# Dymeclin (CG8230) in Drosophila melanogaster

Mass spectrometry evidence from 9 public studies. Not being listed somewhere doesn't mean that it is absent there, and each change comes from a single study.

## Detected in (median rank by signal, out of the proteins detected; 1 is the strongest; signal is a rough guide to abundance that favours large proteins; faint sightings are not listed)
* male accessory gland [rank 780 of 1500 (1 study)]
* S2R+ cells [rank 1700 of 4200 (1 study)]
* testis [rank 2200 of 5700 (1 study)]
* prepupa [rank 2400 of 6900 (1 study)]
* midgut [rank 1600 of 2400 (1 study)]
* larva [rank 2500 of 5100 (2 studies, 2400 to 2600)]
* head [rank 3200 of 5800 (2 studies, 3000 to 3300)]

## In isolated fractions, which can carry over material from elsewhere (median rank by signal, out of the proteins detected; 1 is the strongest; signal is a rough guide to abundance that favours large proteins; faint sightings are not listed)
* S2 cells, lipid droplets [rank 1100 of 4100 (1 study)]